# Danio rerio zgc:110339

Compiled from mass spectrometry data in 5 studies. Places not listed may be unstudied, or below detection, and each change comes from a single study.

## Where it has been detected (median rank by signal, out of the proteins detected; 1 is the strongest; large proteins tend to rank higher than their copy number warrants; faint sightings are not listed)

• larva  no. 680 of 6000 (1 study)
• endothelial cells  no. 500 of 2000 (1 study)
• larval trunk  no. 1200 of 5700 (1 study)
• ventricle  no. 1400 of 5000 (1 study)
• atrium  no. 1600 of 5300 (1 study)
• eye  no. 1600 of 2700 (1 study)